## Proteins of chloroplast thylakoid membranes from Chlamydomonas reinhardtii

Thylakoids are the internal chloroplast membranes that carry the photosynthetic light reactions: photosystems I and II with their light-harvesting antennae, the cytochrome b6f complex and ATP synthase. Here thylakoid membranes were purified from Chlamydomonas reinhardtii cells grown in TAP medium with 15N-labelled ammonium. They were then mixed with unlabelled low-density chloroplast membranes, so that both membrane types could be measured together.

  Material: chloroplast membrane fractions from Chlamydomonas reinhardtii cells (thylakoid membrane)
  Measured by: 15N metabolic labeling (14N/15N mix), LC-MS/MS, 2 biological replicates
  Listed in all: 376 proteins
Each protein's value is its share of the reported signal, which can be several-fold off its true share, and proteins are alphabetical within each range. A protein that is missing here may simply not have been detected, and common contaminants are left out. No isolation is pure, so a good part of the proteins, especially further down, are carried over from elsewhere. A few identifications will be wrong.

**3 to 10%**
symbol	accession	description
atpA	B7U1J0	ATP synthase subunit alpha, chloroplastic
atpB	A0A218N9A0	ATP synthase subunit beta, chloroplastic
Lhcb4	Q93WD2	Chlorophyll a-b binding protein CP29
lhcb5	Q9FEK6	Chlorophyll a-b binding protein, chloroplastic
LhcII-1.3	Q93WL4	Chlorophyll a-b binding protein, chloroplastic
LhcII-3	Q93WE0	Chlorophyll a-b binding protein, chloroplastic
LhcII-4	Q93VE0	Chlorophyll a-b binding protein, chloroplastic
PSBO	A8J0E4	oxygen-evolving enhancer protein 1 of photosystem II

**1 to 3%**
symbol	protein id	protein
ATPC	P12113	ATP synthase gamma chain, chloroplastic
LHCA1	A8J249	Chlorophyll a-b binding protein, chloroplastic
LHCA7	A8ISG0	Chlorophyll a-b binding protein, chloroplastic
Lhcb3	Q9ZSJ4	Chlorophyll a-b binding protein, chloroplastic
LHCBM4	A8J264	Chlorophyll a-b binding protein, chloroplastic
LhcI-4	Q75VY7	Chlorophyll a-b binding protein, chloroplastic
LhcI-5	Q75VY6	Chlorophyll a-b binding protein, chloroplastic
LHCSR3.2	A8J431	Chlorophyll a-b binding protein, chloroplastic
petA	P23577	Cytochrome f
psaA	A0A218N8L5	Photosystem I P700 chlorophyll a apoprotein A1
psaD	Q39615	Photosystem I reaction center subunit II, chloroplastic
PSAF	P12356	Photosystem I reaction center subunit III, chloroplastic
psbA	P07753	Photosystem II protein D1
psbB	A0A218N8S0	Photosystem II CP47 reaction center protein (PsbB)
psbC	P10898	Photosystem II CP43 reaction center protein
psbD	P06007	Photosystem II D2 protein
psbH	P22666	Photosystem II reaction center protein H

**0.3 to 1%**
gene	accession	description
ATPD	Q42687	ATP synthase delta chain, chloroplastic
atpF	Q8HTL5	ATP synthase subunit b, chloroplastic
ATPF2	A8J785	ATP synthase subunit b', chloroplastic
CAS1	A8JGM1	rhodanese-like Ca-sensing receptor
CCP1	A8IT08	Low-CO2-inducible chloroplast envelope protein
CHLP	A8HNE8	Geranylgeranyl reductase
FNR1	A8J6Y8	ferredoxin--NADP reductase
LHCA2	A8IKC8	Chlorophyll a-b binding protein, chloroplastic
LHCA9	A8ITV3	Chlorophyll a-b binding protein, chloroplastic
LhcI-1	Q75VZ0	Chlorophyll a-b binding protein, chloroplastic
LhcI-2	Q75VY9	Chlorophyll a-b binding protein, chloroplastic
LhcI-3	Q75VY8	Chlorophyll a-b binding protein, chloroplastic
petB	Q00471	Cytochrome b6
petC	P49728	Cytochrome b6-f complex iron-sulfur subunit, chloroplastic
PETO	Q9LLC6	Cytochrome b6-f complex subunit petO, chloroplastic
psaB	P09144	Photosystem I P700 chlorophyll a apoprotein A2
psaC	Q00914	Photosystem I iron-sulfur center
PSAE	P12352	Photosystem I reaction center subunit IV, chloroplastic
PSAG	P14224	Photosystem I reaction center subunit V, chloroplastic
PSAH	P13352	Photosystem I reaction center subunit VI, chloroplastic
PSAL	A8IL32	Photosystem I reaction center subunit XI
psbE	P48268	Cytochrome b559 subunit alpha
PSBR	A8HXG5	10 kDa photosystem II polypeptide
TEF8	A8JH60	TPM domain-containing protein
VDAC2	A8I528	Voltage-dependent anion-selective channel protein

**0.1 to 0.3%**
symbol	protein id	description
AAA1	A8JID6	Plastidic ADP/ATP translocase
ABT	P27080	ADP,ATP carrier protein
ANR1	A8IFN3	Anaerobiosis-Related protein 1
Asa1	Q85KI7	ATP synthase-associated protein ASA1
ASA2	A8J4Z4	Mitochondrial F1F0 ATP synthase associated 45.5 kDa protein
ASA4	A8HTX7	Mitochondrial F1F0 ATP synthase associated 31.2 kDa protein
ATP2	P38482	ATP synthase subunit beta, mitochondrial
atpE	A0A218N906	ATP synthase epsilon chain, chloroplastic
atpI	A0A218N8J2	ATP synthase subunit a, chloroplastic
CHLRE_10g433950v5	A8IAW5	Cyanobacterial aminoacyl-tRNA synthetase CAAD domain-containing protein
cop	Q9FEH5	Chlamyopsin 2
CPLD30	A8IKN8	Uncharacterized protein
DLD2	A8HPL8	dihydrolipoamide dehydrogenase
FTSH1	A8IL08	membrane AAA-metalloprotease
FTSH2	A8J6C7	membrane AAA-metalloprotease
GAPA	P50362	Glyceraldehyde-3-phosphate dehydrogenase A, chloroplastic
HTR23	A8J9M0	Histone H3
LHCSR1	P93664	Light-harvesting complex stress-related protein 1, chloroplastic
Lhl3	Q5W9T2	Lhc-like protein Lhl3
MCP14	A8J3F7	mitochondrial substrate carrier protein
MPPA2	A8IKI9	mitochondrial processing peptidase alpha subunit
petD	P23230	Cytochrome b6-f complex subunit 4
PETH	P53991	Ferredoxin--NADP reductase, chloroplastic
PSB27	A8I5A0	conserved expressed protein involved in PSII biogenesis
PSBP1	A8IYH9	Oxygen-evolving enhancer protein 2 of photosystem II
rbcL	A0A218N8A3	Ribulose bisphosphate carboxylase large chain
Tic62	A8HWA8	possible chloroplast protein translocon component Tic62
VDAC1	A8HPF4	Voltage-dependent anion-selective channel protein

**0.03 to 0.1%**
gene or accession	protein id	protein name
A8I6C1	A8I6C1	predicted protein
A8IFJ3	A8IFJ3	predicted protein
A8IKX4	A8IKX4	predicted protein
A8J8V6	A8J8V6	predicted protein
A8JH10	A8JH10	predicted protein
A8JI52	A8JI52	predicted protein
ALB3.2	Q8LKI3	Inner membrane ALBINO3-like protein 2, chloroplastic
APE1	A8JF87	Thylakoid membrane protein
APE2	A8HN02	triose phosphate translocator
ASA3	A8JCE9	Mitochondrial F1F0 ATP synthase associated 36.3 kDa protein
ASA7	Q6QAY3	mitochondrial F1F0 ATP synthase associated 19.5 kDa protein
ATP3	A8JDV9	F1F0 ATP synthase gamma subunit
ATP5	A8J3U9	mitochondrial ATP synthase subunit 5, OSCP subunit
CAH4	A8JJ91	Carbonic anhydrase
CAM3	A8HPL4	Calmodulin-like protein
CGL102	A8JDK2	NmrA-like domain-containing protein
CHLRE_06g278195v5	A8J906	Uncharacterized protein
CHLRE_09g394436v5	A8J0B0	Inorganic pyrophosphatase
CHLRE_09g416800v5	A8J525	Uncharacterized protein
CHLRE_17g722750v5	A8J6H7	Uncharacterized protein
COX2B	Q9AU02	cytochrome c oxidase subunit II
COX90	Q8LK22	Cytochrome c oxidase subunit
CTH1	Q9AR22	Magnesium-protoporphyrin IX monomethyl ester [oxidative] cyclase 2, chloroplastic
DRP1	A8I5K1	Dynamin-related GTPase
DVR1	A8HMQ3	3,8-divinyl protochlorophyllide a 8-vinyl reductase
HTB18	A8IJS4	Histone H2B
HTB9	A8HWE3	Histone H2B
LCI1	A8IFU5	Low-CO2-inducible membrane protein
LciA	Q75NZ3	Low-CO2 inducible protein LCIA
MDH1	P93106	malate dehydrogenase
MDH3	A8J0W9	malate dehydrogenase
MITC1	A8JF47	Mitochondrial carrier protein
MPC5	Q84X74	CR057 protein
NUOA9	Q6V506	NADH:ubiquinone oxidoreductase 39 kDa subunit
ORF1995	A0A218N960	Uncharacterized protein
PDH2	A8IWK9	Pyruvate dehydrogenase E1 beta subunit
PGRL1	A8ITK6	Proton-gradient related-like
Ppx1	Q9T0P9	protoporphyrinogen oxidase
psbW	Q9SPI9	Photosystem II reaction center W protein, chloroplastic
PSRP3	A8I8A3	30S plastid-specific ribosomal protein 3
QCR1	A8J5P7	ubiquinol:cytochrome c oxidoreductase 50 kDa core 1 subunit
RBCS1	P00873	Ribulose bisphosphate carboxylase small subunit, chloroplastic 1
RBCS2	P08475	Ribulose bisphosphate carboxylase small subunit, chloroplastic 2
REP27	A1YSB4	Photosystem-II repair protein
RPL14	A8IQE3	60S cytoplasmic Ribosomal protein eL14 (L14)
RPL4	A8J0I0	60S cytoplasmic Ribosomal protein uL4 (L4)
RPP0	A8J5Z0	60S cytoplasmic acidic ribosomal protein uL10 (P0)
TEF10a	A8J2X8	Uncharacterized protein
TEF14	A8HY43	thylakoid lumenal protein PSII high-light maintenance
TEF5	A8J4Q7	Rieske [2Fe-2S] protein
UBQ2	A8IZZ4	Bi-ubiquitin
VFL2	P05434	Caltractin

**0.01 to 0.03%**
id	protein id	protein name
A8HTB6	A8HTB6	predicted protein
A8HVG0	A8HVG0	predicted protein
A8I8C6	A8I8C6	predicted protein
A8IVV4	A8IVV4	predicted protein
A8J3N6	A8J3N6	predicted protein
A8J853	A8J853	predicted protein
A8J8U0	A8J8U0	Low-CO2-inducible membrane protein
A8JG55	A8JG55	predicted protein
A8JHT4	A8JHT4	Serine/threonine protein kinase
A8JIC4	A8JIC4	predicted protein
ASA5	A8J6F2	Mitochondrial F1F0 ATP synthase associated 14.3 kDa protein
ASA6	A8IAL8	mitochondrial F1F0 ATP synthase associated 13.3 kDa protein
ASA8	A8J1J8	mitochondrial F1F0 ATP synthase associated 10.0 kDa protein
ATPvA1	A8I164	vacuolar ATP synthase, subunit A
ATPvB	A8IA45	vacuolar ATP synthase subunit B
ATPvD1	A8IDY0	V-type proton ATPase subunit
ATPvE	A8IW47	Vacuolar ATP synthase subunit e
CAH3	Q39588	Carbonic anhydrase, alpha type
CGL56	A8I5Q6	predicted protein
CGLD37	A8IZS5	glycine-rich RNA-binding protein
CHLREDRAFT_168484	A8HS48	Small ribosomal subunit protein eS1
CHLRE_03g177350v5	A8IDT3	Uncharacterized protein
CHLRE_11g469150v5	A8JC54	Uncharacterized protein
CHLRE_12g508500v5	A8IKB4	Peptidase M20 dimerisation domain-containing protein
CHLRE_12g527550v5	A8J5D4	Uncharacterized protein
CHLRE_13g573400v5	A8HSV0	Uncharacterized protein
CHLRE_14g626750v5	A8IV37	Uncharacterized protein
CHLRE_16g668600v5	A8JB36	PDZ domain-containing protein
CHLRE_17g707900v5	A8IR98	Uncharacterized protein
COX12	A8IN92	mitochondrial cytochrome c oxidase subunit
CPL23	A8J0N1	chloroplast lumenal protein
CPLD18	A8IZ88	Uncharacterized protein
CPLD44	A8J6G0	thylakoid lumenal protein
CPLD49	A8JF72	Saccharopine dehydrogenase-like protein
CYC1	A8JIU5	ubiquinol:cytochrome c oxidoreductase cytochrome c1
CYN19-3	A8HUU9	peptidyl-prolyl cis-trans isomerase
CYN38	A8IRU6	peptidyl-prolyl cis-trans isomerase, cyclophilin-type
des6	O48663	Chloroplast w6 desaturase
DLA2	A8J7F6	RNA-binding protein/translational activator & dihydrolipoamide acetyltransferase
EEF1	A8HX38	eukaryotic translation elongation factor 1 alpha 1
ELI2	Q5W9T4	Early light-inducible protein
FAP24	A8I7W0	flagellar associated protein
FAP346	A8JDR9	Fasciclin-like protein
FAP355	A8J290	Histone-like Flagellar Associated protein
FAS2	A8JDR8	Fasciclin-like protein
HSP70B	A8HYV3	Heat shock protein 70B
HTB21	A8IW75	Histone H2B
HTB23	A8JIN6	Histone H2B
HTB27	A8IR79	Histone H2B
HTB30	A8JDH1	Histone H2B
Lci2	O81648	low CO2 inducible gene
LCI5	A8IGD9	Low-CO2-inducible protein
MPC1	A8J2A5	mitochondrial substrate carrier protein
NUO5	Q6V9B3	NADH:ubiquinone oxidoreductase 24 kD subunit
NUO7	Q6V9A8	NADH:ubiquinone oxidoreductase 49 kD subunit
NUO9	A8IHL3	NADH:ubiquinone oxidoreductase ND9 subunit
NUOS1	A8IVJ7	NADH:ubiquinone oxidoreductase 76 kDa subunit
PDS1	Q6J213	Chloroplast phytoene desaturase
PHB1	A8I8V6	Prohibitin
PIR1	A8HPG1	Photosystem I Required
PRPL1	A8I8Z4	50S plastid ribosomal protein uL1c
PRPL7/L12	A8HTY0	50S Plastid ribosomal protein L7/L12
PRPS1	Q70DX8	30S Plastid ribosomal protein bS1c
PRPS13	A8JDP6	30S plastid ribosomal protein uS13c
PRPS16	A8JDN8	30S plastid ribosomal protein bS16c
PRPS17	A8JGS2	30S plastid ribosomal protein uS17c
PRPS20	A8JDN4	30S Plastid ribosomal protein bS20c
PRPS5	A8J8M5	30S plastid ribosomal protein uS5c
QCR7	A8HX89	Cytochrome b-c1 complex subunit 7
RCA1	P23489	Ribulose bisphosphate carboxylase/oxygenase activase, chloroplastic
RPL10a	A8I4T2	60S cytoplasmic Ribosomal protein uL1 (L10a)
RPL11	A8HQ81	60S cytoplasmic Ribosomal protein uL5 (L11)
RPL13	A8IUV7	60S cytoplasmic Ribosomal protein eL13 (L13)
RPL21	A8J951	60S cytoplasmic Ribosomal protein eL21 (L21)
RPL27	A8IQC1	60S cytoplasmic Ribosomal protein eL27 (L27)
RPL35	A8HNX3	60S cytoplasmic Ribosomal protein uL29 (L35)
RPL5	A8HP55	60S cytoplasmic Ribosomal protein uL18 (L5)
RPL6	A8HP90	60S cytoplasmic Ribosomal protein eL6 (L6)
RPL7	A8IVE2	60S cytoplasmic Ribosomal protein uL30 (L7)
RPL7a	A8J567	60S cytoplasmic Ribosomal protein L7a (eL8)
RPS14	P46295	Small ribosomal subunit protein uS11
RPS16	A8HSU7	40S cytoplasmic Ribosomal protein uS9 (S16)
RPS17	A8JGK1	40S cytoplasmic Ribosomal protein eS17 (S17)
RPS18	A8HVP2	40S cytoplasmic Ribosomal protein uS13 (S18)
RPS3	A8I4P5	40S cytoplasmic ribosomal protein uS3 (S3)
rps4	P48270	Small ribosomal subunit protein uS4c
RPS8	A8HVQ1	40S cytoplasmic Ribosomal protein eS8 (S8)
rps9	O20029	Small ribosomal subunit protein uS9c
RSZ22	A8J4I2	SR protein factor
SMT1	A8IJ34	Methyltransferase
SPP1A	A8IHX9	signal peptide peptidase
SRS1	A8HQ72	RRM domain-containing protein
SRS7	A8J8W6	RRM domain-containing protein
TEF11	A8J328	S-isoprenylcysteine O-methyltransferase
TEF30	A8HQJ5	predicted protein
TOC75	A8IE32	75 kDa chloroplast membrane translocon
TOM40	A8ICB0	40 kDa translocon at mitochondrial outer envelope membrane
TUBA1	P09204	Tubulin alpha-1 chain
TUBB1	P04690	Tubulin beta-1/beta-2 chain
ycf4	O20030	Photosystem I assembly protein Ycf4

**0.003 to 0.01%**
id	protein id	protein name
A8HNB4	A8HNB4	predicted protein
A8HXC5	A8HXC5	Prephenate dehydratase
A8I8X5	A8I8X5	predicted protein
A8ISE2	A8ISE2	SNF2 superfamily protein
A8IT62	A8IT62	predicted protein
A8J1E5	A8J1E5	peptidylprolyl isomerase
A8J3R4	A8J3R4	predicted protein
A8J457	A8J457	protein N-methyltransferase
A8JBC7	A8JBC7	Pyruvate dehydrogenase E1 component subunit beta
A8JBZ7	A8JBZ7	predicted protein
A8JFJ4	A8JFJ4	predicted protein
BCX1	A8JHU1	acetyl-coa carboxylase beta-carboxyltransferase subunit of plastidic multimeric ACCase
CAG2	A8JFK6	gamma carbonic anhydrase
CGL139	A8J3T7	predicted protein
CGL21	A8J1K8	predicted protein
CGL63	A8IHW6	Uncharacterized protein
CGL73	A8IKQ9	Uncharacterized protein
CHLG	A8JFJ1	chlorophyll synthetase
CHLM	A8JGJ6	Mg protoporphyrin IX S-adenosyl methionine O-methyl transferase
CHLRE_01g005050v5	A8JFZ2	Golgi apparatus protein 1
CHLRE_01g042200v5	A8HMM7	Uncharacterized protein
CHLRE_01g044400v5	A8HMW1	Uncharacterized protein
CHLRE_03g169900v5	Q84X79	CR008 protein
CHLRE_03g196900v5	A8IWT7	Uncharacterized protein
CHLRE_03g203800v5	A8IXF2	Uncharacterized protein
CHLRE_05g244950v5	A8I5F7	Translocon-associated protein beta
CHLRE_06g251000v5	A8HYQ6	Uncharacterized protein
CHLRE_09g402100v5	A8J1J3	Uncharacterized protein
CHLRE_10g439850v5	A8IIL1	Transmembrane 9 superfamily member
CHLRE_12g503650v5	A8IJL8	Methyltransferase type 11 domain-containing protein
CHLRE_12g534250v5	A8IVP7	Plastid lipid-associated protein/fibrillin conserved domain-containing protein
CHLRE_16g690431v5	A8JAG1	FAD-binding domain-containing protein
cpn60C	I2FKQ9	mitochondrial chaperonin 60
CSP41a	A8IIK4	Chloroplast stem-loop-binding protein CSP41a
CSP41b	Q6Y682	38 kDa ribosome-associated protein Rap38
EGY1	A8JBT7	membrane associated metalloprotease
ELI4	A8J0S5	Early light-inducible protein
FAP	A8JHB7	Fatty acid photodecarboxylase, chloroplastic
GBP1	Q39568	G-strand telomere binding protein 1
Gclp1	Q6S7R7	Mitochondrial NADH:ubiquinone oxidoreductase 32 kDa subunit
HAV2	A8HRZ9	Histone H2A
HCF136	A8HVJ9	photosystem II stability/assembly factor HCF136
HTB1	A8JDC0	Histone H2B
Lci5	Q94ET8	LCI5
LMR1	A8J094	Chitinase-related protein
MCP11	A8IPJ0	Mitochondrial carrier protein
NADP-mdh	Q9FNS5	NADP-malate dehydrogenase
NDA2	A8JI60	Type-II calcium-dependent NADH dehydrogenase
NDA3	A8JGD2	Mitochondrial NADH dehydrogenase
NOP58	A8IID0	Nucleolar protein, component of C/D snoRNPs
NUO13	Q6UP31	NADH dehydrogenase [ubiquinone] 1 alpha subcomplex subunit 12
NUOP5	Q6QAY0	Mitochondrial NADH:ubiquinone oxidoreductase 16 kDa subunit
NUOS4	Q6UP29	NADH:ubiquinone oxidoreductase 18 kD-like subunit
OGD2	A8ITS8	dihydrolipoamide succinyltransferase, oxoglutarate dehydrogenase E2 component
OHP2	A8HYP8	low CO2 and stress-induced one-helix protein
PETs	A8J637	Polyprotein of EF-Ts, chloroplastic
PHB2	A8J633	Prohibitin
PLAP5	A8IDX4	plastid lipid associated protein
PRPL15	A8JAL6	50S plastid ribosomal protein uL15c
PRPL19	A8IW44	50S plastid ribosomal protein bL19c
PRPL28	A8HWS8	50S plastid ribosomal protein bL28c
PRPL3	A8JE35	50S plastid ribosomal protein uL3c
PRPL9	A8IYS1	50S plastid ribosomal protein bL9c
PRPS15	A8HWZ8	30S plastid ribosomal protein uS15c
PRX1	Q9FE86	2-cys peroxiredoxin, chloroplastic
RPL10	A8IZK3	60S cytoplasmic Ribosomal protein uL16 (L10)
RPL13a	A8IVU0	60S cytoplasmic Ribosomal protein uL13 (L13a)
RPL18	A8IKZ2	60S cytoplasmic Ribosomal protein eL18 (L18)
RPL18a	A8HN50	60S cytoplasmic Ribosomal protein eL20 (L18a)
RPL19	A8IA18	60S cytoplasmic Ribosomal protein eL19 (L19)
RPL23a	A8J239	60S cytoplasmic Ribosomal protein uL23 (L23a)
RPL26	A8HMG7	60S cytoplasmic Ribosomal protein uL24 (L26)
RPL28	A8JF05	60S cytoplasmic Ribosomal protein eL28 (L28)
RPL34	A8J8P4	60S cytoplasmic Ribosomal protein eL34 (L34)
RPL9	A8JDP4	60S cytoplasmic Ribosomal protein uL6 (L9)
RPP2	A8J0R4	60S cytoplasmic acidic ribosomal protein P2
RPS10	A8J4Q3	40S cytoplasmic Ribosomal protein eS10 (S10)
RPS15a	A8JE07	40S cytoplasmic Ribosomal protein uS8 (S15A)
rps19	P59776	Small ribosomal subunit protein uS19c
RPS2	A8HME4	40S cytoplasmic Ribosomal protein uS5 (S2)
RPS25	A8IZ36	40S cytoplasmic Ribosomal protein eS25 (S25)
RPS27a	A8HVK4	40S cytoplasmic Ribosomal protein eS31 (S27a)
RPS6	A8J1G8	40S cytoplasmic Ribosomal protein eS6 (S6)
RPS7	A8JGI9	40S cytoplasmic Ribosomal protein eS7 (S7)
Sabc	Q6QJE1	Chloroplast ATP-binding protein
SDH1	A8HP06	Succinate dehydrogenase [ubiquinone] flavoprotein subunit, mitochondrial
SEP1	A8IYS5	septin-like protein
SOUL4	A8IN89	
SSA14	A8HQ80	Monooxygenase
THF1	A8HR79	Chloroplast-localized protein similar to Arabidopsis Thylakoid Formation1
TIC110	A8I023	110 kDa translocon of chloroplast envelope inner membrane
TIM21	A8J817	mitochondrial inner membrane translocase
TOC34	A8HYJ1	Translocase of chloroplast 34 homolog, chloroplastic
TRAP-alpha	A8JE83	Translocon-associated protein alpha subunit
UCP1	A8J1X0	uncoupling protein
uL23c	A8J239	60S cytoplasmic Ribosomal protein L23a
VIPP1	Q66YD0	Chloroplast vesicle-inducing protein in plastids 1
ycf3	O20031	Photosystem I assembly protein Ycf3
YPTC1	Q39571	GTP-binding protein YPTC1

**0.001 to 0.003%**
gene or accession	accession	protein
A8HRV2	A8HRV2	predicted protein
A8IYI2	A8IYI2	predicted protein
A8IZ94	A8IZ94	predicted protein
A8J449	A8J449	predicted protein
A8J4Z5	A8J4Z5	predicted protein
A8JK20	A8JK20	predicted protein
ACC1	A8J646	Acetyl-CoA carboxylase
AGS1	A8J506	Argininosuccinate synthase
ALDCHL	Q42690	Fructose-bisphosphate aldolase 1, chloroplastic
CCB4	A5H8I1	
CCS5	D3K371	cytochrome c synthesis 5 protein
CDJ1	Q66YD3	chloroplast DnaJ-like protein
CHLRE_03g145507v5	A8J311	Uncharacterized protein
CHLRE_06g264900v5	A8HWX1	Histone H2B
CPLD47	A8IHE9	predicted membrane protein
GBLP	P25387	Small ribosomal subunit protein RACK1
HTB2	A8HSB2	Histone H2B
LciC	Q75NZ1	Low-co2 inducible protein
METC	A8JB47	Cystathionine beta-lyase
NUOB16	Q6UP32	NADH:ubiquinone oxidoreductase B16.6 subunit
PGL1	A8HQW1	6-phosphogluconolactonase-like protein
PRPL4	Q84U22	50S plastid ribosomal protein uL4c
PRPL6	A8J503	50S plastid ribosomal protein uL6c
PSL3	A8HNU4	signal peptide peptidase-like protein
PTOX2	A8IEF7	Ubiquinol oxidase
RB38	Q6EMK7	RNA-binding protein/ translational activationin the chloroplast RB38/RBP40
RPL27a	A8I2T0	60S cytoplasmic Ribosomal protein uL15 (L27a)
SOUL5	A8JFN5	SOUL heme-binding protein
TRXM	P23400	Thioredoxin M-type, chloroplastic
YPTC5	Q39573	GTP-binding protein YPTC5
YPTC6	Q39572	Ras-related protein YPTC6

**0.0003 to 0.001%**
gene or accession	protein id	name
A8IRW1	A8IRW1	predicted protein
A8JES5	A8JES5	predicted protein
CGL1	A8IRV7	predicted protein
CGL52	A8IVH2	Uncharacterized protein
CHLRE_02g108050v5	A8I3S5	Endoplasmic reticulum transmembrane protein
GSD1	A8J2W0	glutamic-gamma-semialdehyde dehydrogenase
GYD1	A8J2E9	Glycolate dehydrogenase
HBV1	A8JCT1	Histone H2B
HEM15	Q9ATG8	ferrochelatase
MDN4	Q42686	Malate dehydrogenase, mitochondrial
PFK2	A8IYM0	phosphofructokinase family protein
PLAP9	A8JGA8	plastid lipid associated protein
PSBP3	A8IKE6	OEE2-like protein of thylakoid lumen
rpl23	Q8HTL3	Large ribosomal subunit protein uL23c
TAL2	A8IUU3	Transaldolase
TEF4	A8I382	Rhodanese-like protein

Light-harvesting chlorophyll a/b-binding proteins of both photosystems are among the most abundant rows. They sit alongside the photosystem II core (D1, D2, CP43, CP47), photosystem I subunits, cytochrome f and b6, and ATP synthase. Some mitochondrial proteins (VDAC2, QCR1) and histones are also detected at lower levels.